Title: Caenorhabditis elegans col-90 (Putative cuticle collagen 90)

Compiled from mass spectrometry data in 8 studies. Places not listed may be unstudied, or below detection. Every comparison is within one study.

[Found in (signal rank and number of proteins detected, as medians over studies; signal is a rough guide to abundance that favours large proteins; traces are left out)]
• L4 larva [rank 750 of 3800 (2 studies, 620 to 890)]
• larva [rank 980 of 3300 (1 study)]
• young adult [rank 1300 of 5200 (2 studies, 510 to 2200)]
• whole body [rank 1700 of 5200 (2 studies, 770 to 2600)]
• whole organism [rank 3000 of 4500 (1 study)]
• whole animal [rank 3000 of 4300 (1 study)]

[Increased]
• whole daf-2(e1370) mutant Caenorhabditis elegans larvae; L3 larvae (exiting dauer) vs dauer larvae: quantified only in L3 larva (n=3)

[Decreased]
• 1-day-old adult Caenorhabditis elegans wild-type worms; cisplatin (300 ug/ml, 6 h) vs untreated: 3.2x (n=4)
• 1-day-old adult Caenorhabditis elegans sek-1 mutant worms; cisplatin (300 ug/ml, 6 h) vs untreated, in sek-1 mutants: 2.7x (n=4)